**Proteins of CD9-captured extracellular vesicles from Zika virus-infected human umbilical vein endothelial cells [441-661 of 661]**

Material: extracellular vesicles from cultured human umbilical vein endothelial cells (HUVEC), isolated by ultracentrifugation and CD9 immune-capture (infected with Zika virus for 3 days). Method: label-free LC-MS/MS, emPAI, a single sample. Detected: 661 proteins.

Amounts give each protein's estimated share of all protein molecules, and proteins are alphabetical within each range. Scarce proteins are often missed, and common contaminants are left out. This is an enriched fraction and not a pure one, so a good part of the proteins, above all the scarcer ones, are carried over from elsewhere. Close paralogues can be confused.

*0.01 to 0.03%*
gene	accession	protein name	known location
ABR	A0A1C7CYZ0	Active breakpoint cluster region-related protein	
ACOT7	O00154	Cytosolic acyl coenzyme A thioester hydrolase	cytoplasm and cytosol
AHNAK	Q09666	Neuroblast differentiation-associated protein AHNAK	nucleus
AIMP2	Q13155	Aminoacyl tRNA synthase complex-interacting multifunctional protein 2	cytoplasm and cytosol
ALCAM	Q13740	CD166 antigen	cell membrane and cell projection
AP1B1	Q10567	AP-1 complex subunit beta-1	Golgi and cytoplasmic vesicle
ARRDC1	Q8N5I2	Arrestin domain-containing protein 1	cell membrane
ATP1B1	P05026	Sodium/potassium-transporting ATPase subunit beta-1	cell membrane and apical cell membrane
ATP1B3	P54709	Sodium/potassium-transporting ATPase subunit beta-3	apical cell membrane and basolateral cell membrane
BAIAP2	I3L4C2	Brain-specific angiogenesis inhibitor 1-associated protein 2	
BAIAP2L1	Q9UHR4	BAR/IMD domain-containing adapter protein 2-like 1	cytoplasm and cytoskeleton
CAPN2	P17655	Calpain-2 catalytic subunit	cytoplasm and cell membrane
CAT	P04040	Catalase	peroxisome
CBR3	O75828	Carbonyl reductase [NADPH] 3	cytoplasm
CCDC50	Q8IVM0	Coiled-coil domain-containing protein 50	cytoplasm
CCT2	P78371	T-complex protein 1 subunit beta	cytoplasm
CCT6A	P40227	T-complex protein 1 subunit zeta	cytoplasm
CCT7	Q99832	T-complex protein 1 subunit eta	cytoplasm
CD47	Q08722	Leukocyte surface antigen CD47	cell membrane
CD55	H7BY55	Complement decay-accelerating factor	
CEP55	Q53EZ4	Centrosomal protein of 55 kDa	cytoplasm and cytoskeleton
COPA	P53621	Coatomer subunit alpha	cytoplasm and Golgi
CSE1L	P55060	Exportin-2	cytoplasm and nucleus
CSNK1A1	P48729	Casein kinase I isoform alpha	cytoplasm and cytoskeleton
CTNNA1	P35221	Catenin alpha-1	cytoplasm and cytoskeleton
CTNNB1	A0A2R8Y5A3	Catenin beta-1	
CYFIP1	Q7L576	Cytoplasmic FMR1-interacting protein 1	cytoplasm and perinuclear region
CYFIP2	Q96F07	Cytoplasmic FMR1-interacting protein 2	cytoplasm and nucleus
DARS1	P14868	Aspartate--tRNA ligase, cytoplasmic	cytoplasm and cytosol
DBN1	Q16643	Drebrin	cytoplasm and cell projection
DCBLD2	Q96PD2	Discoidin, CUB and LCCL domain-containing protein 2	membrane
DDX17	A0A1W2PQ51	Probable ATP-dependent RNA helicase DDX17	
DDX5	J3KTA4	Probable ATP-dependent RNA helicase DDX5	
DHX9	Q08211	ATP-dependent RNA helicase A	nucleus and nucleoplasm
DKC1	O60832	H/ACA ribonucleoprotein complex subunit DKC1	nucleus and nucleolus
ECE1	P42892	Endothelin-converting enzyme 1	cell membrane
EGLN1	Q9GZT9	Egl nine homolog 1	cytoplasm and nucleus
EIF2S1	P05198	Eukaryotic translation initiation factor 2 subunit 1	cytoplasm and stress granule
ELAVL1	Q15717	ELAV-like protein 1	cytoplasm and nucleus
EPHA2	P29317	Ephrin type-A receptor 2	cell membrane and cell projection
EPRS1	P07814	Bifunctional glutamate/proline--tRNA ligase	cytoplasm and cytosol
FAS	P25445	Tumor necrosis factor receptor superfamily member 6	cell membrane and membrane raft
FBXO2	Q9UK22	F-box only protein 2	cytoplasm and microsome membrane
FDPS	P14324	Farnesyl pyrophosphate synthase	cytoplasm
FLNB	O75369	Filamin-B	cytoplasm and cell cortex
GANAB	Q14697	Neutral alpha-glucosidase AB	endoplasmic reticulum and Golgi
GART	P22102	Trifunctional purine biosynthetic protein adenosine-3	
GJC1	P36383	Gap junction gamma-1 protein	cell membrane and cell junction
GLOD4	F6TLX2	Glyoxalase domain-containing protein 4	
GNA13	Q14344	Guanine nucleotide-binding protein subunit alpha-13	cell membrane and melanosome
GSPT2	Q8IYD1	Eukaryotic peptide chain release factor GTP-binding subunit ERF3B	cytoplasm
HDAC1	Q13547	Histone deacetylase 1	nucleus
HGS	O14964	Hepatocyte growth factor-regulated tyrosine kinase substrate	cytoplasm and early endosome membrane
HNRNPDL	O14979	Heterogeneous nuclear ribonucleoprotein D-like	nucleus and cytoplasm
HNRNPH3	P31942	Heterogeneous nuclear ribonucleoprotein H3	nucleus
HNRNPL	P14866	Heterogeneous nuclear ribonucleoprotein L	nucleus and nucleoplasm
HPCAL1	P37235	Hippocalcin-like protein 1	membrane
HSPA4	P34932	Heat shock 70 kDa protein 4	cytoplasm
HSPA9	P38646	Stress-70 protein, mitochondrial	mitochondrion and nucleus
HSPH1	Q92598	Heat shock protein 105 kDa	cytoplasm
IFIT2	A0A087X279	Interferon-induced protein with tetratricopeptide repeats 2	
IFIT3	O14879	Interferon-induced protein with tetratricopeptide repeats 3	cytoplasm and mitochondrion
IGSF3	O75054	Immunoglobulin superfamily member 3	membrane
ILK	A0A0A0MTH3	Integrin-linked protein kinase	
ITCH	Q96J02	E3 ubiquitin-protein ligase Itchy homolog	cell membrane and cytoplasm
ITGA2	P17301	Integrin alpha-2	membrane
ITGA6	P23229	Integrin alpha-6	cell membrane
ITGB5	P18084	Integrin beta-5	cell membrane
LIN7C	Q9NUP9	Protein lin-7 homolog C	cell membrane and basolateral cell membrane
LRRC57	Q8N9N7	Leucine-rich repeat-containing protein 57	membrane
MATR3	A8MXP9	Matrin-3	
MCAM	P43121	Cell surface glycoprotein MUC18	membrane
MDH1	P40925	Malate dehydrogenase, cytoplasmic	cytoplasm and cytosol
MDH2	P40926	Malate dehydrogenase, mitochondrial	mitochondrion
MFGE8	Q08431	Lactadherin	membrane and secreted
MTHFD1	F5H2F4	C-1-tetrahydrofolate synthase, cytoplasmic	
MVP	Q14764	Major vault protein	cytoplasm and nucleus
MYH9	P35579	Myosin-9	cytoplasm and cytoskeleton
NARS1	O43776	Asparagine--tRNA ligase, cytoplasmic	cytoplasm
NCL	P19338	Nucleolin	nucleus and nucleolus
NF2	P35240	Merlin	cell projection and filopodium membrane
NIBAN1	Q9BZQ8	Protein Niban 1	cytoplasm and membrane
NSUN2	Q08J23	RNA cytosine C(5)-methyltransferase NSUN2	nucleus and nucleolus
NUDT21	O43809	Cleavage and polyadenylation specificity factor subunit 5	nucleus and cytoplasm
OLA1	J3KQ32	Obg-like ATPase 1	
PA2G4	Q9UQ80	Proliferation-associated protein 2G4	cytoplasm and nucleus
PACSIN3	Q9UKS6	Protein kinase C and casein kinase substrate in neurons protein 3	cytoplasm and cell membrane
PAICS	P22234	Bifunctional phosphoribosylaminoimidazole carboxylase/phosphoribosylaminoimidazole succinocarboxamide synthetase	
PAIP1	Q9H074	Polyadenylate-binding protein-interacting protein 1	cytoplasm
PCMT1	H7BY58	Protein-L-isoaspartate O-methyltransferase	
PDCD10	Q9BUL8	Programmed cell death protein 10	cytoplasm and Golgi
PDIA3	P30101	Protein disulfide-isomerase A3	endoplasmic reticulum and melanosome
PDLIM5	Q96HC4	PDZ and LIM domain protein 5	postsynaptic density and presynapse
PEDS1-UBE2V1	I3L0A0	HCG2044781	
PFKL	P17858	ATP-dependent 6-phosphofructokinase, liver type	cytoplasm
PITPNB	A0A0A0MSW4	Phosphatidylinositol transfer protein beta isoform	
PLS1	Q14651	Plastin-1	cytoplasm and cell projection
PPA1	Q15181	Inorganic pyrophosphatase	cytoplasm
PPP1R18	A0A0G2JHC2	PPP1R18	
PPP2CA	P67775	Serine/threonine-protein phosphatase 2A catalytic subunit alpha isoform	cytoplasm and nucleus
PRPS1	A0A2R8Y7H4	Ribose-phosphate pyrophosphokinase 1	
PRSS23	O95084	Serine protease 23	secreted
PSMC1	P62191	26S proteasome regulatory subunit 4	cytoplasm and nucleus
PSMC2	P35998	26S proteasome regulatory subunit 7	cytoplasm
PSMC4	P43686	26S proteasome regulatory subunit 6B	cytoplasm and nucleus
PSMC5	P62195	26S proteasome regulatory subunit 8	cytoplasm and nucleus
PSMD1	A0A087WW66	26S proteasome non-ATPase regulatory subunit 1	
PSMD11	O00231	26S proteasome non-ATPase regulatory subunit 11	nucleus and cytoplasm
PSMD12	O00232	26S proteasome non-ATPase regulatory subunit 12	
PSMD13	Q9UNM6	26S proteasome non-ATPase regulatory subunit 13	
PSMD2	Q13200	26S proteasome non-ATPase regulatory subunit 2	
PSMD3	O43242	26S proteasome non-ATPase regulatory subunit 3	
PSMD8	P48556	26S proteasome non-ATPase regulatory subunit 8	
PYGL	P06737	Glycogen phosphorylase, liver form	cytoplasm and cytosol
QARS1	P47897	Glutamine--tRNA ligase	cytoplasm and cytosol
RAB13	P51153	Ras-related protein Rab-13	cell membrane and cytoplasmic vesicle membrane
RAB21	Q9UL25	Ras-related protein Rab-21	endoplasmic reticulum and Golgi
RAB34	Q9BZG1	Ras-related protein Rab-34	cytoplasm and Golgi
RACGAP1	Q9H0H5	Rac GTPase-activating protein 1	nucleus and cytoplasm
RAD50	Q92878	DNA repair protein RAD50	nucleus and chromosome
RECQL	P46063	ATP-dependent DNA helicase Q1	nucleus
RNH1	P13489	Ribonuclease inhibitor	cytoplasm and nucleus
RPL13	P26373	Large ribosomal subunit protein eL13	cytoplasm
RPL13A	M0QYS1	60S ribosomal protein L13a	
RPL17-C18orf32	A0A0A6YYL6	Protein RPL17-C18orf32	
RPL3	P39023	Large ribosomal subunit protein uL3	nucleus and nucleolus
RPL6	Q02878	Large ribosomal subunit protein eL6	cytoplasm and cytosol
RPSA	A0A0C4DG17	40S ribosomal protein SA	
RRAS	P10301	Ras-related protein R-Ras	cell membrane
RTN4	Q9NQC3	Reticulon-4	endoplasmic reticulum and cell membrane
SEPT7	E7EPK1	Septin-7	
SLC29A1	Q99808	Equilibrative nucleoside transporter 1	basolateral cell membrane and apical cell membrane
SLC39A10	Q9ULF5	Zinc transporter ZIP10	cell membrane and apical cell membrane
SMPDL3B	Q92485	Acid sphingomyelinase-like phosphodiesterase 3b	secreted and cell membrane
SND1	Q7KZF4	Staphylococcal nuclease domain-containing protein 1	cytoplasm and nucleus
SNRPB	P14678	Small nuclear ribonucleoprotein-associated proteins B and B'	cytoplasm and cytosol
SNX9	Q9Y5X1	Sorting nexin-9	cytoplasmic vesicle membrane and cell membrane
STAM	Q92783	Signal transducing adapter molecule 1	cytoplasm and early endosome membrane
STK26	B4E0Y9	Serine/threonine-protein kinase 26	
STXBP3	O00186	Syntaxin-binding protein 3	cytoplasm and cytosol
TBC1D10B	Q4KMP7	TBC1 domain family member 10B	cytoplasm and cell membrane
TES	Q9UGI8	Testin	cytoplasm and cell junction
TFRC	P02786	Transferrin receptor protein 1	cell membrane and melanosome
TKT	P29401	Transketolase	
TPD52L2	A0A087WYR3	Tumor protein D54	
TRIP13	Q15645	Pachytene checkpoint protein 2 homolog	
TTC28	Q96AY4	Tetratricopeptide repeat protein 28	cytoplasm and cytoskeleton
TUFM	P49411	Elongation factor Tu, mitochondrial	mitochondrion
TWF2	Q6IBS0	Twinfilin-2	cytoplasm and cytoskeleton
ULK3	Q6PHR2	Serine/threonine-protein kinase ULK3	cytoplasm
USP14	P54578	Ubiquitin carboxyl-terminal hydrolase 14	cytoplasm and cell membrane
USP5	P45974	Ubiquitin carboxyl-terminal hydrolase 5	cytoplasm and stress granule
VCP	P55072	Transitional endoplasmic reticulum ATPase	cytoplasm and cytosol
VPS35	Q96QK1	Vacuolar protein sorting-associated protein 35	cytoplasm and membrane
WARS1	P23381	Tryptophan--tRNA ligase, cytoplasmic	cytoplasm
WDR77	Q9BQA1	Methylosome protein WDR77	nucleus and cytoplasm
XPO1	O14980	Exportin-1	cytoplasm and nucleus
YBX1	H0Y449	Nuclease-sensitive element-binding protein 1	
YKT6	O15498	Synaptobrevin homolog YKT6	cytoplasm and cytosol
ZC3HAV1	C9J6P4	Zinc finger CCCH-type antiviral protein 1	

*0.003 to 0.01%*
symbol	accession	description	known location
AFAP1L2	Q8N4X5	Actin filament-associated protein 1-like 2	cytoplasm
AP1G1	O43747	AP-1 complex subunit gamma-1	Golgi and cytoplasmic vesicle
AP2A1	O95782	AP-2 complex subunit alpha-1	cell membrane and membrane
ARHGAP18	Q8N392	Rho GTPase-activating protein 18	cytoplasm
ARHGEF1	M0QZR4	Rho guanine nucleotide exchange factor 1	
BCAM	P50895	Basal cell adhesion molecule	cell membrane
CAPN1	P07384	Calpain-1 catalytic subunit	cytoplasm and cell membrane
CASK	A0A2R8YEK3	Peripheral plasma membrane protein CASK	
COL18A1	P39060	Collagen alpha-1(XVIII) chain	secreted and extracellular space
CTNND1	O60716	Catenin delta-1	cell junction and adherens junction
DDB1	Q16531	DNA damage-binding protein 1	cytoplasm and nucleus
DIP2B	Q9P265	Disco-interacting protein 2 homolog B	cell projection and dendrite
DOCK9	Q9BZ29	Dedicator of cytokinesis protein 9	endomembrane system
DPYSL2	A0A1C7CYX9	Dihydropyrimidinase-related protein 2	
DYNC1H1	Q14204	Cytoplasmic dynein 1 heavy chain 1	cytoplasm and cytoskeleton
EEF1D	E9PRY8	Elongation factor 1-delta	
EPB41L2	O43491	Band 4.1-like protein 2	cytoplasm and cytoskeleton
EPHB2	P29323	Ephrin type-B receptor 2	cell membrane and cell projection
EPS8	A0A2R8YE63	Epidermal growth factor receptor kinase substrate 8	
FBH1	Q8NFZ0	F-box DNA helicase 1	nucleus and chromosome
FERMT2	Q96AC1	Fermitin family homolog 2	cytoplasm and cell cortex
FNBP1	Q96RU3	Formin-binding protein 1	cytoplasm and cytoskeleton
FUBP1	E9PEB5	Far upstream element-binding protein 1	
GFPT1	Q06210	Glutamine--fructose-6-phosphate aminotransferase [isomerizing] 1	
IARS1	P41252	Isoleucine--tRNA ligase, cytoplasmic	cytoplasm and cytosol
ITGB4	P16144	Integrin beta-4	cell membrane and cell junction
KIRREL1	Q96J84	Kin of IRRE-like protein 1	cell membrane
L1CAM	P32004	Neural cell adhesion molecule L1	cell membrane and cell projection
LAMC1	P11047	Laminin subunit gamma-1	secreted and extracellular space
LMNB1	P20700	Lamin-B1	nucleus
MCM3	J3KQ69	DNA replication licensing factor MCM3	
MCM5	P33992	DNA replication licensing factor MCM5	nucleus and chromosome
MET	P08581	Hepatocyte growth factor receptor	membrane and secreted
MME	P08473	Neprilysin	cell membrane
MOV10	Q9HCE1	Helicase MOV-10	cytoplasm and p-body
MSH2	P43246	DNA mismatch repair protein Msh2	nucleus and chromosome
MSH6	P52701	DNA mismatch repair protein Msh6	nucleus and chromosome
MYO1D	O94832	Unconventional myosin-Id	cytoplasm and perikaryon
NCKAP1	Q9Y2A7	Nck-associated protein 1	cell membrane and cell projection
NPEPPS	P55786	Puromycin-sensitive aminopeptidase	cytoplasm and cytosol
PARP1	P09874	Poly [ADP-ribose] polymerase 1	chromosome and nucleus
PKLR	P30613	Pyruvate kinase PKLR	
PLXNA1	Q9UIW2	Plexin-A1	cell membrane
PPP2R1A	P30153	Serine/threonine-protein phosphatase 2A 65 kDa regulatory subunit A alpha isoform	cytoplasm and nucleus
PRKDC	P78527	DNA-dependent protein kinase catalytic subunit	nucleus and nucleolus
PRPF6	O94906	Pre-mRNA-processing factor 6	nucleus and nucleoplasm
RARS1	P54136	Arginine--tRNA ligase, cytoplasmic	cytoplasm and cytosol
RIGI	O95786	Antiviral innate immune response receptor RIG-I	cytoplasm and cell projection
SAMHD1	Q9Y3Z3	Deoxynucleoside triphosphate triphosphohydrolase SAMHD1	nucleus and chromosome
SF3B1	O75533	Splicing factor 3B subunit 1	nucleus
SF3B3	Q15393	Splicing factor 3B subunit 3	nucleus
SLK	Q9H2G2	STE20-like serine/threonine-protein kinase	cytoplasm
SPTAN1	A0A0D9SGF6	Spectrin alpha chain, non-erythrocytic 1	
SRGAP1	Q7Z6B7	SLIT-ROBO Rho GTPase-activating protein 1	
SRGAP2	O75044	SLIT-ROBO Rho GTPase-activating protein 2	cell membrane and cell projection
TLN1	Q9Y490	Talin-1	cell projection and ruffle membrane
VARS1	P26640	Valine--tRNA ligase	
YARS1	P54577	Tyrosine--tRNA ligase, cytoplasmic	cytoplasm and nucleus

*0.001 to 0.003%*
symbol	protein id	name	known location
LAMA5	O15230	Laminin subunit alpha-5	secreted and extracellular space
PLEC	Q15149	Plectin	cytoplasm and cytoskeleton
SPTBN1	A0A087WUZ3	Spectrin beta chain	